CELE_Y50D4B.4 (PAW domain-containing protein), Caenorhabditis elegans

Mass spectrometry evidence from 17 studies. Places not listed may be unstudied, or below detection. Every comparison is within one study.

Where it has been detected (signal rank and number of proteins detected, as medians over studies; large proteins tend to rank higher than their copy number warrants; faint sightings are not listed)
- whole animal — #1400 of 4700 (4 studies, 480 to 1800)
- adult worm — #900 of 1900 (1 study)
- gonad — #1100 of 2500 (1 study)
- intestine — #1100 of 2100 (1 study)
- whole organism — #1700 of 4000 (4 studies, 1300 to 2100)
- whole body — #1900 of 5100 (5 studies, 780 to 2700)
- young adult — #3400 of 5200 (2 studies, 3100 to 3700)

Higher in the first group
- single whole adult Caenorhabditis elegans worms; adult day 10 vs adult day 1: 2.7-fold (n=10)
- single whole adult Caenorhabditis elegans worms; adult day 5 vs adult day 1: 4-fold (n=11)
- whole adult Caenorhabditis elegans worms fed E. coli HT115; tif-1A RNAi vs control RNAi at adult day 12: 2.2-fold (n=5)

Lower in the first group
- single whole aged Caenorhabditis elegans worms; mobility class C vs mobility class A: 2.9-fold (n=10)
- single whole aged Caenorhabditis elegans worms; mobility class C vs mobility class B: 2.6-fold (n=10)
- whole adult C. elegans worms; day 5 vs day 1 of adulthood, wild type: 2.4-fold (n=4)
- whole adult C. elegans worms; day 15 vs day 1 of adulthood, wild type: 1.6-fold (n=4)
- whole adult C. elegans worms; daf-2(e1370) vs wild type, both at day 15 of adulthood: 1.7-fold (n=4)
- whole adult Caenorhabditis elegans worms fed E. coli HT115; adult day 12 vs adult day 2, both control RNAi: 2.2-fold (n=5)
- whole 4-day-old adult Caenorhabditis elegans EG1285 unc-47p::GFP GABAergic reporter worms; 200 µg/mL silica nanoparticles vs water mock control: 2.5-fold (n=6)